Title: UCHL3 Ubiquitin carboxyl-terminal hydrolase, Macaca mulatta [I0FMS4]

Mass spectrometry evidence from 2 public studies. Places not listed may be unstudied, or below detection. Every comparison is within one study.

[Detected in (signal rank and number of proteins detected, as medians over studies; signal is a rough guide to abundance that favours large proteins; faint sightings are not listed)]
- seminal plasma	rank 540 of 1600 (1 study)
- adrenal gland	rank 1900 of 7100 (1 study)
- pituitary gland	rank 2000 of 7200 (1 study)
- pancreas	rank 1800 of 5300 (1 study)
- skeletal muscle	rank 1300 of 2000 (1 study)
- spleen	rank 2400 of 6400 (1 study)
- skin of back	rank 2300 of 5300 (1 study)
- carotid artery	rank 2400 of 4500 (1 study)
- femoral vein	rank 2100 of 3300 (1 study)
- ovary	rank 2400 of 4400 (1 study)
- hippocampus	rank 2900 of 5800 (1 study)
- thymus	rank 3200 of 6800 (1 study)
- stomach	rank 3300 of 6600 (1 study)
- thyroid gland	rank 2900 of 5000 (1 study)
- kidney	rank 3300 of 5900 (1 study)
- cecum	rank 3700 of 6500 (1 study)
- liver	rank 3200 of 4900 (1 study)
- uterus	rank 3200 of 4800 (1 study)
- supramarginal gyrus	rank 3700 of 6200 (1 study)
- frontal pole	rank 3900 of 6000 (1 study)
- hypothalamus	rank 3900 of 6100 (1 study)
- duodenum	rank 3900 of 5900 (1 study)
- lung	rank 4100 of 6200 (1 study)
- superior temporal gyrus	rank 4100 of 6000 (1 study)
- fallopian tube	rank 4300 of 6400 (1 study)